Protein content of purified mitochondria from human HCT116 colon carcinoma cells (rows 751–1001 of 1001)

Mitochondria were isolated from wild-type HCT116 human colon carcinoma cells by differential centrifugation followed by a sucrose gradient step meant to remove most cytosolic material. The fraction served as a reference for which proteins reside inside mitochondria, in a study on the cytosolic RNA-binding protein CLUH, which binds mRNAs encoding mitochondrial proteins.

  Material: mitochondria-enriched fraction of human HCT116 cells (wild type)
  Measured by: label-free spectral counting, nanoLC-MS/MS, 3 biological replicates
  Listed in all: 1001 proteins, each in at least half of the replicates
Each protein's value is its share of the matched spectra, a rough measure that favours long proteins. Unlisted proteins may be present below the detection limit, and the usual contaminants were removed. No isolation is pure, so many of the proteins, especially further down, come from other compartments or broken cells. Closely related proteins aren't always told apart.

| rank | symbol | accession | description | share (ppm) | detected in | usual location |
| --- | --- | --- | --- | --- | --- | --- |
| 751 | PGRMC2 | O15173 | Membrane-associated progesterone receptor component 2 | 120 | 3/3 | membrane and nucleus |
| 752 | ITGB1 | P05556 | Integrin beta-1 | 120 | 3/3 | cell membrane and cell projection |
| 753 | SPG7 | Q9UQ90 | Mitochondrial inner membrane m-AAA protease component paraplegin | 120 | 3/3 | mitochondrion |
| 754 | FDX2 | Q6P4F2 | Ferredoxin-2, mitochondrial | 120 | 3/3 | mitochondrion |
| 755 | RPS3 | P23396 | Small ribosomal subunit protein uS3 | 120 | 3/3 | cytoplasm and nucleus |
| 756 | RPUSD3 | Q6P087 | Mitochondrial mRNA pseudouridine synthase RPUSD3 | 120 | 3/3 | mitochondrion |
| 757 | TIMMDC1 | Q9NPL8 | Complex I assembly factor TIMMDC1, mitochondrial | 120 | 3/3 | mitochondrion |
| 758 | NME3 | Q13232 | Nucleoside diphosphate kinase 3 | 120 | 3/3 | mitochondrion and cytoplasm |
| 759 | LDHA | P00338 | L-lactate dehydrogenase A chain | 120 | 3/3 | cytoplasm |
| 760 | HTRA2 | O43464 | Serine protease HTRA2, mitochondrial | 120 | 3/3 | mitochondrion and endoplasmic reticulum |
| 761 | GTPBP3 | Q969Y2 | 5-taurinomethyluridine-[tRNA] synthase subunit GTPB3, mitochondrial | 120 | 3/3 | mitochondrion and cytoplasm |
| 762 | PARS2 | Q7L3T8 | Probable proline--tRNA ligase, mitochondrial | 120 | 3/3 | mitochondrion |
| 763 | SLC25A12 | O75746 | Electrogenic aspartate/glutamate antiporter SLC25A12, mitochondrial | 120 | 2/3 | mitochondrion |
| 764 | GRN | P28799 | Progranulin | 120 | 2/3 | secreted and lysosome |
| 765 | COQ6 | Q9Y2Z9 | Ubiquinone biosynthesis monooxygenase COQ6, mitochondrial | 120 | 3/3 | mitochondrion and Golgi |
| 766 | TMX1 | Q9H3N1 | Thioredoxin-related transmembrane protein 1 | 120 | 3/3 | endoplasmic reticulum and mitochondrion |
| 767 | ENDOG | Q14249 | Endonuclease G, mitochondrial | 120 | 3/3 | mitochondrion |
| 768 | NCLN | Q969V3 | BOS complex subunit NCLN | 120 | 3/3 | endoplasmic reticulum |
| 769 | ABCB7 | O75027 | Iron-sulfur clusters transporter ABCB7, mitochondrial | 120 | 2/3 | mitochondrion |
| 770 | DDOST | P39656 | Dolichyl-diphosphooligosaccharide--protein glycosyltransferase 48 kDa subunit | 120 | 3/3 | endoplasmic reticulum |
| 771 | EEF1B2 | P24534 | Elongation factor 1-beta | 120 | 3/3 |  |
| 772 | MPC1 | Q9Y5U8 | Mitochondrial pyruvate carrier 1 | 120 | 3/3 | mitochondrion |
| 773 | HM13 | Q8TCT9 | Signal peptide peptidase | 120 | 3/3 | endoplasmic reticulum and membrane |
| 774 | RAB11B | Q15907 | Ras-related protein Rab-11B | 120 | 3/3 | recycling endosome membrane and cytoplasmic vesicle |
| 775 | TUBB4B | P68371 | Tubulin beta-4B chain | 120 | 3/3 | cytoplasm and cytoskeleton |
| 776 | FOXRED1 | Q96CU9 | FAD-dependent oxidoreductase domain-containing protein 1 | 120 | 3/3 | mitochondrion |
| 777 | PRKDC | P78527 | DNA-dependent protein kinase catalytic subunit | 120 | 2/3 | nucleus and nucleolus |
| 778 | RBFA | Q8N0V3 | Putative ribosome-binding factor A, mitochondrial | 110 | 2/3 | mitochondrion |
| 779 | MRPS6 | P82932 | Small ribosomal subunit protein bS6m | 110 | 2/3 | mitochondrion |
| 780 | PSIP1 | O75475 | PC4 and SFRS1-interacting protein | 110 | 2/3 | nucleus |
| 781 | METTL8 | Q9H825 | tRNA N(3)-cytidine methyltransferase METTL8, mitochondrial | 110 | 3/3 | mitochondrion |
| 782 | ABCB8 | Q9NUT2 | Mitochondrial potassium channel ATP-binding subunit | 110 | 3/3 | mitochondrion |
| 783 | LAD1 | O00515 | Ladinin-1 | 110 | 3/3 | secreted and extracellular space |
| 784 | MACROH2A1 | O75367 | Core histone macro-H2A.1 | 110 | 2/3 | nucleus and chromosome |
| 785 | GHITM | Q9H3K2 | Growth hormone-inducible transmembrane protein | 110 | 3/3 | mitochondrion |
| 786 | ABCB10 | Q9NRK6 | ATP-binding cassette sub-family B member 10, mitochondrial | 110 | 3/3 | mitochondrion |
| 787 | RCC1 | P18754 | Regulator of chromosome condensation | 110 | 3/3 | nucleus and chromosome |
| 788 | GFM2 | Q969S9 | Ribosome-releasing factor 2, mitochondrial | 110 | 3/3 | mitochondrion |
| 789 | RAN | P62826 | GTP-binding nuclear protein Ran | 110 | 3/3 | nucleus and cytoplasm |
| 790 | COQ7 | Q99807 | NADPH-dependent 3-demethoxyubiquinone 3-hydroxylase, mitochondrial | 110 | 3/3 | mitochondrion and nucleus |
| 791 | PALLD | Q8WX93 | Palladin | 100 | 2/3 | cytoplasm and cytoskeleton |
| 792 | CDC42 | P60953 | Cell division control protein 42 homolog | 100 | 2/3 | cell membrane and cytoplasm |
| 793 | REEP5 | Q00765 | Receptor expression-enhancing protein 5 | 100 | 2/3 | endoplasmic reticulum and sarcoplasmic reticulum membrane |
| 794 | ALKBH1 | Q13686 | Nucleic acid dioxygenase ALKBH1 | 100 | 2/3 | nucleus and mitochondrion |
| 795 | MTCH1 | Q9NZJ7 | Mitochondrial carrier homolog 1 | 100 | 3/3 | mitochondrion |
| 796 | NDUFAF7 | Q7L592 | Protein arginine methyltransferase NDUFAF7, mitochondrial | 100 | 3/3 | mitochondrion |
| 797 | ACADS | P16219 | Short-chain specific acyl-CoA dehydrogenase, mitochondrial | 100 | 3/3 | mitochondrion |
| 798 | OGDHL | Q9ULD0 | 2-oxoglutarate dehydrogenase-like, mitochondrial | 100 | 3/3 | mitochondrion |
| 799 | RPS14 | P62263 | Small ribosomal subunit protein uS11 | 100 | 2/3 | cytoplasm and nucleus |
| 800 | SDHAF2 | Q9NX18 | Succinate dehydrogenase assembly factor 2, mitochondrial | 100 | 2/3 | mitochondrion |
| 801 | CTSB | P07858 | Cathepsin B | 100 | 2/3 | lysosome and melanosome |
| 802 | TBL2 | Q9Y4P3 | Transducin beta-like protein 2 | 100 | 3/3 |  |
| 803 | ECHDC1 | Q9NTX5 | Ethylmalonyl-CoA decarboxylase | 100 | 3/3 | cytoplasm and cytosol |
| 804 | VAPB | O95292 | Vesicle-associated membrane protein-associated protein B/C | 100 | 3/3 | endoplasmic reticulum |
| 805 | RPLP1 | P05386 | Large ribosomal subunit protein P1 | 100 | 3/3 |  |
| 806 | DSP | P15924 | Desmoplakin | 98 | 2/3 | cell junction and desmosome |
| 807 | RPL18 | Q07020 | Large ribosomal subunit protein eL18 | 98 | 2/3 | cytoplasm and cytosol |
| 808 | SLC35A4 | L0R6Q1 | SLC35A4 upstream open reading frame protein | 98 | 2/3 | mitochondrion |
| 809 | TMEM160 | Q9NX00 | Transmembrane protein 160 | 98 | 2/3 | mitochondrion |
| 810 | NGRN | Q9NPE2 | Neugrin | 98 | 3/3 | nucleus and secreted |
| 811 | COQ5 | Q5HYK3 | 2-methoxy-6-polyprenyl-1,4-benzoquinol methylase, mitochondrial | 98 | 3/3 | mitochondrion |
| 812 | TRUB1 | Q8WWH5 | Pseudouridylate synthase TRUB1 | 98 | 3/3 | nucleus and cytoplasm |
| 813 | NDUFA11 | Q86Y39 | NADH dehydrogenase [ubiquinone] 1 alpha subcomplex subunit 11 | 98 | 3/3 | mitochondrion |
| 814 | NTPCR | Q9BSD7 | Cancer-related nucleoside-triphosphatase | 98 | 3/3 |  |
| 815 | PCBP1 | Q15365 | Poly(rC)-binding protein 1 | 98 | 3/3 | nucleus and cytoplasm |
| 816 | SLC25A20 | O43772 | Mitochondrial carnitine/acylcarnitine carrier protein | 98 | 3/3 | mitochondrion |
| 817 | CHDH | Q8NE62 | Choline dehydrogenase, mitochondrial | 98 | 3/3 | mitochondrion |
| 818 | COA6 | Q5JTJ3 | Cytochrome c oxidase assembly factor 6 homolog | 96 | 2/3 | mitochondrion |
| 819 | YWHAB | P31946 | 14-3-3 protein beta/alpha | 96 | 2/3 | cytoplasm and melanosome |
| 820 | APEX1 | P27695 | DNA repair nuclease/redox regulator APEX1 | 96 | 2/3 | nucleus and nucleolus |
| 821 | RMDN3 | Q96TC7 | Regulator of microtubule dynamics protein 3 | 96 | 2/3 | mitochondrion and cytoplasm |
| 822 | MRM2 | Q9UI43 | rRNA methyltransferase 2, mitochondrial | 96 | 2/3 | mitochondrion |
| 823 | SUMF2 | Q8NBJ7 | Inactive C-alpha-formylglycine-generating enzyme 2 | 93 | 3/3 | endoplasmic reticulum |
| 824 | HLA-C | P10321 | HLA class I histocompatibility antigen, C alpha chain | 93 | 3/3 | cell membrane and endoplasmic reticulum |
| 825 | SLC25A15 | Q9Y619 | Mitochondrial ornithine transporter 1 | 93 | 2/3 | mitochondrion |
| 826 | CEP128 | Q6ZU80 | Centrosomal protein of 128 kDa | 93 | 2/3 | cytoplasm and cytoskeleton |
| 827 | CCSAP | Q6IQ19 | Centriole, cilia and spindle-associated protein | 93 | 2/3 | cytoplasm and cytoskeleton |
| 828 | RPL35A | P18077 | Large ribosomal subunit protein eL33 | 93 | 2/3 | cytoplasm |
| 829 | ANXA1 | P04083 | Annexin A1 | 93 | 2/3 | nucleus and cytoplasm |
| 830 | SFN | P31947 | 14-3-3 protein sigma | 93 | 2/3 | cytoplasm and nucleus |
| 831 | HSDL1 | Q3SXM5 | Inactive hydroxysteroid dehydrogenase-like protein 1 | 93 | 2/3 | mitochondrion |
| 832 | SYNJ2BP | P57105 | Synaptojanin-2-binding protein | 93 | 2/3 | mitochondrion |
| 833 | TXN2 | Q99757 | Thioredoxin, mitochondrial | 91 | 3/3 | mitochondrion |
| 834 | HLA-A | P04439 | HLA class I histocompatibility antigen, A alpha chain | 91 | 3/3 | cell membrane and endoplasmic reticulum |
| 835 | NUP155 | O75694 | Nuclear pore complex protein Nup155 | 91 | 3/3 | nucleus and nuclear pore complex |
| 836 | ROMO1 | P60602 | Reactive oxygen species modulator 1 | 91 | 3/3 | mitochondrion |
| 837 | CAPZA1 | P52907 | F-actin-capping protein subunit alpha-1 | 91 | 3/3 | cytoplasm and cytoskeleton |
| 838 | RAB14 | P61106 | Ras-related protein Rab-14 | 91 | 3/3 | recycling endosome and early endosome membrane |
| 839 | TOP3A | Q13472 | DNA topoisomerase 3-alpha | 91 | 3/3 | mitochondrion |
| 840 | MTRF1L | Q9UGC7 | Peptide chain release factor 1-like, mitochondrial | 91 | 3/3 | mitochondrion |
| 841 | NT5C3A | Q9H0P0 | Cytosolic 5'-nucleotidase 3A | 91 | 3/3 | cytoplasm and endoplasmic reticulum |
| 842 | ARG2 | P78540 | Arginase-2, mitochondrial | 91 | 3/3 | mitochondrion |
| 843 | YWHAE | P62258 | 14-3-3 protein epsilon | 91 | 3/3 | nucleus and cytoplasm |
| 844 | KHDRBS1 | Q07666 | KH domain-containing, RNA-binding, signal transduction-associated protein 1 | 91 | 3/3 | nucleus and cytoplasm |
| 845 | ODF2 | Q5BJF6 | Outer dense fiber protein 2 | 91 | 2/3 | cytoplasm and cytoskeleton |
| 846 | TRUB2 | O95900 | Pseudouridylate synthase TRUB2, mitochondrial | 91 | 2/3 | mitochondrion |
| 847 | H1-10 | Q92522 | Histone H1.10 | 88 | 3/3 | nucleus and chromosome |
| 848 | RPL13A | P40429 | Large ribosomal subunit protein uL13 | 86 | 2/3 | cytoplasm |
| 849 | NDUFB1 | O75438 | NADH dehydrogenase [ubiquinone] 1 beta subcomplex subunit 1 | 86 | 2/3 | mitochondrion |
| 850 | CXADR | P78310 | Coxsackievirus and adenovirus receptor | 86 | 2/3 | cell membrane and basolateral cell membrane |
| 851 | OCLN | Q16625 | Occludin | 86 | 2/3 | cell membrane and cell junction |
| 852 | FAR1 | Q8WVX9 | Fatty acyl-CoA reductase 1 | 86 | 2/3 | peroxisome |
| 853 | SFXN2 | Q96NB2 | Sideroflexin-2 | 86 | 2/3 | mitochondrion |
| 854 | EEF1A2 | Q05639 | Elongation factor 1-alpha 2 | 86 | 2/3 | endoplasmic reticulum |
| 855 | NME6 | O75414 | Nucleoside diphosphate kinase 6 | 86 | 2/3 |  |
| 856 | SLMAP | Q14BN4 | Sarcolemmal membrane-associated protein | 83 | 2/3 | cell membrane and sarcolemma |
| 857 | RHOT1 | Q8IXI2 | Mitochondrial Rho GTPase 1 | 83 | 2/3 | mitochondrion |
| 858 | YWHAQ | P27348 | 14-3-3 protein theta | 83 | 2/3 | cytoplasm |
| 859 | UQCC6 | Q69YU5 | Ubiquinol-cytochrome c reductase complex assembly factor 6 | 83 | 2/3 | mitochondrion |
| 860 | LASP1 | Q14847 | LIM and SH3 domain protein 1 | 83 | 2/3 | cytoplasm and cell cortex |
| 861 | PKP3 | Q9Y446 | Plakophilin-3 | 83 | 2/3 | nucleus and cell junction |
| 862 | GLIPR2 | Q9H4G4 | Golgi-associated plant pathogenesis-related protein 1 | 83 | 2/3 | Golgi |
| 863 | KARS1 | Q15046 | Lysine--tRNA ligase | 83 | 3/3 | cytoplasm and cytosol |
| 864 | ACOX1 | Q15067 | Peroxisomal acyl-coenzyme A oxidase 1 | 83 | 3/3 | peroxisome |
| 865 | VAT1 | Q99536 | Synaptic vesicle membrane protein VAT-1 homolog | 83 | 3/3 | cytoplasm and mitochondrion |
| 866 | RHOG | P84095 | Rho-related GTP-binding protein RhoG | 83 | 3/3 | cell membrane |
| 867 | POC5 | Q8NA72 | Centrosomal protein POC5 | 83 | 3/3 | cytoplasm and cytoskeleton |
| 868 | ISCA2 | Q86U28 | Iron-sulfur cluster assembly 2 homolog, mitochondrial | 81 | 2/3 | mitochondrion |
| 869 | RPS10 | P46783 | Small ribosomal subunit protein eS10 | 81 | 2/3 | cytoplasm and nucleus |
| 870 | RAB5B | P61020 | Ras-related protein Rab-5B | 81 | 2/3 | cell membrane and early endosome membrane |
| 871 | ATP1B3 | P54709 | Sodium/potassium-transporting ATPase subunit beta-3 | 81 | 2/3 | apical cell membrane and basolateral cell membrane |
| 872 | AHCTF1 | Q8WYP5 | Protein ELYS | 81 | 2/3 | cytoplasm and nucleus |
| 873 | GLRX5 | Q86SX6 | Glutaredoxin-related protein 5, mitochondrial | 81 | 2/3 | mitochondrion |
| 874 | CTSL | P07711 | Procathepsin L | 78 | 2/3 | lysosome and apical cell membrane |
| 875 | SACM1L | Q9NTJ5 | Phosphatidylinositol-3-phosphatase SAC1 | 78 | 2/3 | endoplasmic reticulum and Golgi |
| 876 | LYRM1 | O43325 | LYR motif-containing protein 1 | 78 | 2/3 | nucleus |
| 877 | MYH10 | P35580 | Myosin-10 | 78 | 2/3 | cell projection and lamellipodium |
| 878 | RAB8B | Q92930 | Ras-related protein Rab-8B | 78 | 2/3 | cell membrane and cytoplasmic vesicle |
| 879 | NUP210 | Q8TEM1 | Nuclear pore membrane glycoprotein 210 | 78 | 2/3 | nucleus and nuclear pore complex |
| 880 | RCN1 | Q15293 | Reticulocalbin-1 | 78 | 2/3 | endoplasmic reticulum |
| 881 | MTIF3 | Q9H2K0 | Translation initiation factor IF-3, mitochondrial | 78 | 2/3 | mitochondrion |
| 882 | FAM210A | Q96ND0 | Protein FAM210A | 78 | 2/3 | membrane and mitochondrion |
| 883 | SLC25A21 | Q9BQT8 | Mitochondrial 2-oxodicarboxylate carrier | 76 | 3/3 | mitochondrion |
| 884 | MYO1C | O00159 | Unconventional myosin-Ic | 76 | 3/3 | cytoplasm and nucleus |
| 885 | CSRP1 | P21291 | Cysteine and glycine-rich protein 1 | 76 | 3/3 | nucleus |
| 886 | OSBPL8 | Q9BZF1 | Oxysterol-binding protein-related protein 8 | 76 | 3/3 | endoplasmic reticulum and nucleus |
| 887 | GLG1 | Q92896 | Golgi apparatus protein 1 | 76 | 3/3 | Golgi and cytoplasm |
| 888 | FPGS | Q05932 | Folylpolyglutamate synthase, mitochondrial | 76 | 3/3 | mitochondrion and cytoplasm |
| 889 | NDC1 | Q9BTX1 | Nucleoporin NDC1 | 76 | 3/3 | nucleus and nuclear pore complex |
| 890 | CCT3 | P49368 | T-complex protein 1 subunit gamma | 76 | 3/3 | cytoplasm |
| 891 | NT5DC2 | Q9H857 | 5'-nucleotidase domain-containing protein 2 | 76 | 3/3 | cytoplasm |
| 892 | RBM6 | P78332 | RNA-binding protein 6 | 73 | 3/3 | nucleus |
| 893 | PPTC7 | Q8NI37 | Protein phosphatase PTC7 homolog | 73 | 3/3 | mitochondrion |
| 894 | MSN | P26038 | Moesin | 73 | 3/3 | cell membrane and cytoplasm |
| 895 | CISD3 | P0C7P0 | CDGSH iron-sulfur domain-containing protein 3, mitochondrial | 73 | 3/3 | mitochondrion |
| 896 | SUOX | P51687 | Sulfite oxidase, mitochondrial | 73 | 3/3 | mitochondrion |
| 897 | PDK3 | Q15120 | [Pyruvate dehydrogenase (acetyl-transferring)] kinase isozyme 3, mitochondrial | 73 | 3/3 | mitochondrion |
| 898 | TDRKH | Q9Y2W6 | Tudor and KH domain-containing protein | 73 | 3/3 | cytoplasm and mitochondrion |
| 899 | SSRP1 | Q08945 | FACT complex subunit SSRP1 | 73 | 3/3 | nucleus and nucleolus |
| 900 | RAB12 | Q6IQ22 | Ras-related protein Rab-12 | 73 | 3/3 | recycling endosome membrane and lysosome |
| 901 | PDSS2 | Q86YH6 | All trans-polyprenyl-diphosphate synthase PDSS2 | 73 | 3/3 | mitochondrion |
| 902 | RPL22 | P35268 | Large ribosomal subunit protein eL22 | 73 | 3/3 | cytoplasm |
| 903 | MCCC1 | Q96RQ3 | Methylcrotonoyl-CoA carboxylase subunit alpha, mitochondrial | 71 | 2/3 | mitochondrion |
| 904 | YBX1 | P67809 | Y-box-binding protein 1 | 68 | 2/3 | cytoplasm and nucleus |
| 905 | CGN | Q9P2M7 | Cingulin | 68 | 2/3 | cell junction and tight junction |
| 906 | SLC25A46 | Q96AG3 | Mitochondrial outer membrane protein SLC25A46 | 68 | 2/3 | mitochondrion |
| 907 | SSR4 | P51571 | Translocon-associated protein subunit delta | 68 | 2/3 | endoplasmic reticulum |
| 908 | SEC62 | Q99442 | Translocation protein SEC62 | 66 | 2/3 | endoplasmic reticulum |
| 909 | MTLN | Q8NCU8 | Mitoregulin | 66 | 2/3 | mitochondrion |
| 910 | GOLM1 | Q8NBJ4 | Golgi membrane protein 1 | 66 | 2/3 | Golgi |
| 911 | GLDC | P23378 | Glycine dehydrogenase (decarboxylating), mitochondrial | 66 | 2/3 | mitochondrion |
| 912 | ATP2B1 | P20020 | Plasma membrane calcium-transporting ATPase 1 | 66 | 2/3 | cell membrane and basolateral cell membrane |
| 913 | CTNND1 | O60716 | Catenin delta-1 | 66 | 2/3 | cell junction and adherens junction |
| 914 | CCT2 | P78371 | T-complex protein 1 subunit beta | 66 | 2/3 | cytoplasm |
| 915 | CSRP2 | Q16527 | Cysteine and glycine-rich protein 2 | 66 | 2/3 | nucleus |
| 916 | RAP1B | P61224 | Ras-related protein Rap-1b | 66 | 2/3 | cell membrane and cytoplasm |
| 917 | SLC12A2 | P55011 | Solute carrier family 12 member 2 | 66 | 2/3 | basolateral cell membrane |
| 918 | LIMA1 | Q9UHB6 | LIM domain and actin-binding protein 1 | 66 | 2/3 | cytoplasm and cell junction |
| 919 | NSDHL | Q15738 | Sterol-4-alpha-carboxylate 3-dehydrogenase, decarboxylating | 66 | 2/3 | endoplasmic reticulum and lipid droplet |
| 920 | ACTA1 | P68133 | Actin, alpha skeletal muscle | 66 | 2/3 | cytoplasm and cytoskeleton |
| 921 | AP2B1 | P63010 | AP-2 complex subunit beta | 66 | 2/3 | cell membrane and membrane |
| 922 | LIAS | O43766 | Lipoyl synthase, mitochondrial | 66 | 2/3 | mitochondrion |
| 923 | CACYBP | Q9HB71 | Calcyclin-binding protein | 66 | 2/3 | nucleus and cytoplasm |
| 924 | TRMU | O75648 | Mitochondrial tRNA-specific 2-thiouridylase 1 | 66 | 2/3 | mitochondrion |
| 925 | GNAI2 | P04899 | Guanine nucleotide-binding protein G(i) subunit alpha-2 | 63 | 2/3 | cytoplasm and cytoskeleton |
| 926 | QTRT2 | Q9H974 | Queuine tRNA-ribosyltransferase accessory subunit 2 | 63 | 2/3 | cytoplasm and mitochondrion |
| 927 | ITGA3 | P26006 | Integrin alpha-3 | 63 | 2/3 | cell membrane and cell projection |
| 928 | COX6B1 | P14854 | Cytochrome c oxidase subunit 6B1 | 63 | 2/3 | mitochondrion |
| 929 | MAOA | P21397 | Amine oxidase [flavin-containing] A | 63 | 2/3 | mitochondrion |
| 930 | MRPS24 | Q96EL2 | Small ribosomal subunit protein uS3m | 63 | 2/3 | mitochondrion |
| 931 | CORO1B | Q9BR76 | Coronin-1B | 63 | 2/3 | cytoplasm and cytoskeleton |
| 932 | H2AX | P16104 | Histone H2AX | 63 | 2/3 | nucleus and chromosome |
| 933 | MTARC1 | Q5VT66 | Mitochondrial amidoxime-reducing component 1 | 63 | 2/3 | mitochondrion and membrane |
| 934 | GUF1 | Q8N442 | Translation factor GUF1, mitochondrial | 63 | 2/3 | mitochondrion |
| 935 | DHRS4 | Q9BTZ2 | Dehydrogenase/reductase SDR family member 4 | 63 | 2/3 | peroxisome and nucleus |
| 936 | NDUFA3 | O95167 | NADH dehydrogenase [ubiquinone] 1 alpha subcomplex subunit 3 | 63 | 2/3 | mitochondrion |
| 937 | CD9 | P21926 | CD9 antigen | 63 | 2/3 | cell membrane and membrane |
| 938 | LAMTOR1 | Q6IAA8 | Ragulator complex protein LAMTOR1 | 61 | 2/3 | lysosome and late endosome membrane |
| 939 | COX7A2 | P14406 | Cytochrome c oxidase subunit 7A2, mitochondrial | 61 | 2/3 | mitochondrion |
| 940 | DHX9 | Q08211 | ATP-dependent RNA helicase A | 61 | 2/3 | nucleus and nucleoplasm |
| 941 | SEC22B | O75396 | Vesicle-trafficking protein SEC22b | 58 | 3/3 | endoplasmic reticulum and Golgi |
| 942 | MYOF | Q9NZM1 | Myoferlin | 58 | 3/3 | cell membrane and nucleus |
| 943 | RPL27A | P46776 | Large ribosomal subunit protein uL15 | 58 | 3/3 | cytoplasm |
| 944 | SSR3 | Q9UNL2 | Translocon-associated protein subunit gamma | 58 | 3/3 | endoplasmic reticulum |
| 945 | NEDD1 | Q8NHV4 | Protein NEDD1 | 58 | 3/3 | cytoplasm and cytoskeleton |
| 946 | BAK1 | Q16611 | Bcl-2 homologous antagonist/killer | 58 | 3/3 | mitochondrion |
| 947 | EBP | Q15125 | 3-beta-hydroxysteroid-Delta(8),Delta(7)-isomerase | 58 | 3/3 | endoplasmic reticulum and nucleus |
| 948 | HNRNPL | P14866 | Heterogeneous nuclear ribonucleoprotein L | 58 | 3/3 | nucleus and nucleoplasm |
| 949 | YWHAH | Q04917 | 14-3-3 protein eta | 58 | 3/3 |  |
| 950 | PEX14 | O75381 | Peroxisomal membrane protein PEX14 | 58 | 3/3 | peroxisome |
| 951 | PPOX | P50336 | Protoporphyrinogen oxidase | 58 | 3/3 | mitochondrion |
| 952 | MIF | P14174 | Macrophage migration inhibitory factor | 58 | 3/3 | secreted and cytoplasm |
| 953 | AGFG1 | P52594 | Arf-GAP domain and FG repeat-containing protein 1 | 58 | 3/3 | nucleus and cytoplasmic vesicle |
| 954 | RPL36AL | Q969Q0 | Ribosomal protein eL42-like | 58 | 3/3 | cytoplasm |
| 955 | PTGR3 | Q8N4Q0 | Prostaglandin reductase 3 | 58 | 3/3 | peroxisome |
| 956 | STT3B | Q8TCJ2 | Dolichyl-diphosphooligosaccharide--protein glycosyltransferase subunit STT3B | 58 | 3/3 | endoplasmic reticulum |
| 957 | TXN | P10599 | Thioredoxin | 58 | 3/3 | nucleus and cytoplasm |
| 958 | CTSD | P07339 | Cathepsin D | 58 | 3/3 | lysosome and melanosome |
| 959 | DYNC1I2 | Q13409 | Cytoplasmic dynein 1 intermediate chain 2 | 58 | 3/3 | cytoplasm and cytoskeleton |
| 960 | RAE1 | P78406 | mRNA export factor RAE1 | 58 | 3/3 | cytoplasm and nucleus |
| 961 | HDAC1 | Q13547 | Histone deacetylase 1 | 58 | 3/3 | nucleus |
| 962 | CCDC90B | Q9GZT6 | Coiled-coil domain-containing protein 90B, mitochondrial | 55 | 2/3 | mitochondrion |
| 963 | RARS2 | Q5T160 | Probable arginine--tRNA ligase, mitochondrial | 55 | 2/3 | mitochondrion |
| 964 | PREPL | Q4J6C6 | Prolyl endopeptidase-like | 55 | 2/3 | cytoplasm and cytosol |
| 965 | TRMT1 | Q9NXH9 | tRNA (guanine(26)-N(2))-dimethyltransferase | 55 | 2/3 | mitochondrion and nucleus |
| 966 | HSD17B12 | Q53GQ0 | Very-long-chain 3-oxoacyl-CoA reductase | 55 | 2/3 | endoplasmic reticulum |
| 967 | EIF2S1 | P05198 | Eukaryotic translation initiation factor 2 subunit 1 | 55 | 2/3 | cytoplasm and stress granule |
| 968 | ASPH | Q12797 | Aspartyl/asparaginyl beta-hydroxylase | 55 | 2/3 | endoplasmic reticulum and sarcoplasmic reticulum membrane |
| 969 | GPX1 | P07203 | Glutathione peroxidase 1 | 55 | 2/3 | cytoplasm and mitochondrion |
| 970 | RPL28 | P46779 | Large ribosomal subunit protein eL28 | 55 | 2/3 | cytoplasm |
| 971 | RPS6 | P62753 | Small ribosomal subunit protein eS6 | 50 | 2/3 | cytoplasm and nucleus |
| 972 | LSM12 | Q3MHD2 | Protein LSM12 | 50 | 2/3 | cytoplasm |
| 973 | NUP153 | P49790 | Nuclear pore complex protein Nup153 | 50 | 2/3 | nucleus and nuclear pore complex |
| 974 | RNASEH1 | O60930 | Ribonuclease H1 | 50 | 2/3 | cytoplasm |
| 975 | TJP2 | Q9UDY2 | Tight junction protein 2 | 50 | 2/3 | cell junction and adherens junction |
| 976 | NUP214 | P35658 | Nuclear pore complex protein Nup214 | 50 | 2/3 | nucleus and nuclear pore complex |
| 977 | MYO1B | O43795 | Unconventional myosin-Ib | 50 | 2/3 |  |
| 978 | LLGL2 | Q6P1M3 | LLGL scribble cell polarity complex component 2 | 50 | 2/3 | cytoplasm |
| 979 | RPL36 | Q9Y3U8 | Large ribosomal subunit protein eL36 | 50 | 2/3 | cytoplasm and cytosol |
| 980 | VASP | P50552 | Vasodilator-stimulated phosphoprotein | 48 | 2/3 | cytoplasm and cytoskeleton |
| 981 | CAP1 | Q01518 | Adenylyl cyclase-associated protein 1 | 48 | 2/3 | cell membrane |
| 982 | SEPTIN8 | Q92599 | Septin-8 | 48 | 2/3 | cytoplasm and cytoskeleton |
| 983 | ERC2 | O15083 | ERC protein 2 | 48 | 2/3 | cytoplasm and synapse |
| 984 | SARDH | Q9UL12 | Sarcosine dehydrogenase, mitochondrial | 48 | 2/3 | mitochondrion |
| 985 | USP30 | Q70CQ3 | Ubiquitin carboxyl-terminal hydrolase 30 | 48 | 2/3 | mitochondrion |
| 986 | YWHAG | P61981 | 14-3-3 protein gamma | 48 | 2/3 | cytoplasm and cytosol |
| 987 | MPC2 | O95563 | Mitochondrial pyruvate carrier 2 | 48 | 2/3 | mitochondrion |
| 988 | MARCKSL1 | P49006 | MARCKS-related protein | 48 | 2/3 | cytoplasm and cytoskeleton |
| 989 | NIT2 | Q9NQR4 | Omega-amidase NIT2 | 48 | 2/3 | cytoplasm |
| 990 | BCL2L13 | Q9BXK5 | Bcl-2-like protein 13 | 48 | 2/3 | mitochondrion and nucleus |
| 991 | POLDIP3 | Q9BY77 | Polymerase delta-interacting protein 3 | 48 | 2/3 | nucleus and cytoplasm |
| 992 | SDR39U1 | Q9NRG7 | Epimerase family protein SDR39U1 | 48 | 2/3 |  |
| 993 | MBOAT7 | Q96N66 | Membrane-bound acylglycerophosphatidylinositol O-acyltransferase MBOAT7 | 48 | 2/3 | endoplasmic reticulum |
| 994 | TJP3 | O95049 | Tight junction protein ZO-3 | 48 | 2/3 | cell membrane and cell junction |
| 995 | ALYREF | Q86V81 | THO complex subunit 4 | 48 | 2/3 | nucleus and cytoplasm |
| 996 | CCT8 | P50990 | T-complex protein 1 subunit theta | 48 | 2/3 | cytoplasm and cytoskeleton |
| 997 | SND1 | Q7KZF4 | Staphylococcal nuclease domain-containing protein 1 | 48 | 2/3 | cytoplasm and nucleus |
| 998 | PTCD2 | Q8WV60 | Pentatricopeptide repeat-containing protein 2, mitochondrial | 48 | 2/3 | mitochondrion |
| 999 | PISD | Q9UG56 | Phosphatidylserine decarboxylase proenzyme, mitochondrial | 48 | 2/3 | mitochondrion and cytoplasm |
| 1000 | RRAS2 | P62070 | Ras-related protein R-Ras2 | 48 | 2/3 | cell membrane and Golgi |
| 1001 | RAC1 | P63000 | Ras-related C3 botulinum toxin substrate 1 | 48 | 2/3 | cell membrane and melanosome |